## Equus caballus TSN Translin [A0A9L0R156]

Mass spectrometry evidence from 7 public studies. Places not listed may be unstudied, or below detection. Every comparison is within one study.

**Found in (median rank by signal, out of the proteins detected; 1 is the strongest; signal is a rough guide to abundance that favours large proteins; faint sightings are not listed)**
• deep digital flexor tendon — no. 590 of 3900 (1 study)
• superficial digital flexor tendon — no. 650 of 4600 (1 study)
• common digital extensor tendon — no. 610 of 3800 (1 study)
• endometrium — no. 510 of 2000 (1 study)
• articular cartilage — no. 790 of 3000 (1 study)
• myofibroblasts — no. 920 of 3200 (1 study)
• left atrium — no. 960 of 3100 (3 studies, 870 to 1800)
• right atrium — no. 1100 of 3900 (2 studies, 940 to 1300)
• right ventricle — no. 1700 of 4600 (1 study)
• left ventricle — no. 1700 of 3600 (2 studies, 1400 to 1900)